# htatsf1 HIV-1 Tat-specific factor 1 in Danio rerio

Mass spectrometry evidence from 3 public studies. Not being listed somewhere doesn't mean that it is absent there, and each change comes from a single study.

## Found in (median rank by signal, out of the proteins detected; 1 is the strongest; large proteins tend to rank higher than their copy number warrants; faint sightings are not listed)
liver — rank 3200 of 5200 (1 study)
larva — rank 3800 of 6000 (1 study)
larval trunk — rank 3900 of 5700 (1 study)